**SARS (Seryl-tRNA synthetase) in Gallus gallus**

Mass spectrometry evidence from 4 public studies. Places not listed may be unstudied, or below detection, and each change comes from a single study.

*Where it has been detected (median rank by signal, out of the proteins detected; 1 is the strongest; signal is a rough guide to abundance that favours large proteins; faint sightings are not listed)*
  midbrain	#570 of 5800 (1 study)
  liver	#480 of 1200 (1 study)
  skeletal muscle	#690 of 1000 (1 study)
  bursa of Fabricius (Gallus gallus with Reticuloendotheliosis virus)	#1700 of 5600 (1 study)

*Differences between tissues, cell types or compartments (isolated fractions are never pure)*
  migrasomes (collagen) vs cell body, in Gallus gallus embryo cells: 1.4× lower (n=3)
  migrasomes (trypsin) vs cell body, in Gallus gallus embryo cells: 1.6× lower (n=2)